Zea mays LOC100194345 40S ribosomal protein S17-1

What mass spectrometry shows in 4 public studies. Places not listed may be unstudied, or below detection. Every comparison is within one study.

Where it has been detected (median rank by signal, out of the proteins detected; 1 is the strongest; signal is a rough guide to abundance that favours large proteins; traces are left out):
* leaf [#440 of 1600 (2 studies, 410 to 470)]
* root [#700 of 1700 (2 studies, 410 to 990)]

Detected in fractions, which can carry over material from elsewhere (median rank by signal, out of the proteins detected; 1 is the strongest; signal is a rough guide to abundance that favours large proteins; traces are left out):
* leaf, depleted of abundant proteins [#500 of 2100 (1 study)]

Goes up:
* PEG osmotic stress vs control in sensitive line [leaves of popcorn maize seedlings of the osmotic-sensitive inbred line 1877-3]: 4.6× (n=3)

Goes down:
* water stress vs well-watered [leaves of drought-sensitive popcorn inbred line L61 (Zea mays var. everta)]: 2.7× (n=3)